**ttg2B Toluene tolerance ABC efflux transporter, permease in Pseudomonas putida**

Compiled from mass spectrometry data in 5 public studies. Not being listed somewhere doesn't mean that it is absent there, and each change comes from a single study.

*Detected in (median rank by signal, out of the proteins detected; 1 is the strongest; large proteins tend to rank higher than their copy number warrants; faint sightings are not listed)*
- cultured cells | rank 1200 of 1800 (5 studies, 800 to 1300)

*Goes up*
- 1 g/L isoprenol vs no isoprenol — Pseudomonas putida KT2440 carrying an empty vector — 2.8× (n=4)

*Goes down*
- gacA deletion vs parent strain — engineered Pseudomonas putida KT2440 strain 2162 cells — 2.7× (n=4)